Parent-inhibitor competition of IMP-2586 probe labelling in human HEK293T cells

IMP-2586 is an azide-tagged small-molecule activity-based probe that reacts with the active-site cysteine of USP30, the deubiquitinase of the outer mitochondrial membrane that restrains PINK1/Parkin-driven mitophagy. HEK293T cells received the probe alone, or were first pre-treated with its parent inhibitor (compound 3). Labelled proteins were then captured by click chemistry to a biotin reagent and enriched on NeutrAvidin beads. A loss of signal after pre-treatment marks proteins whose labelling the inhibitor competes away.

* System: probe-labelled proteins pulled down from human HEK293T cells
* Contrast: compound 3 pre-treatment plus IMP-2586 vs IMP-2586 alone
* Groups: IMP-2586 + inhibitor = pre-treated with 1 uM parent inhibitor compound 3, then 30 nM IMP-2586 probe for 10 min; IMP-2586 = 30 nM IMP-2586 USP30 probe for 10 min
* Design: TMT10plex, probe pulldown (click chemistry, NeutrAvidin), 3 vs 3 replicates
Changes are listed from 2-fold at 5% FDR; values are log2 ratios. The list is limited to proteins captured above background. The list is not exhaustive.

Of 868 proteins tested, none was higher and 4 lower in “IMP-2586 + inhibitor” than in “IMP-2586”.

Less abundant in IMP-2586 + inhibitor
gene name	log2 fold change	consistent replicates
DESI2	-3.2	3/3
ISOC2	-3.1	3/3
DESI1	-2.8	3/3
PGAP1	-2.4	3/3

Besides USP30, labelling of the SUMO-cleaving cysteine proteases DESI1 and DESI2 is blocked by pre-treatment, as is labelling of ISOC2 and the GPI inositol-deacylase PGAP1. These are candidate off-targets that share the probe's binding chemistry. Because the material is an affinity pull-down, differences reflect probe engagement and not changes in protein abundance.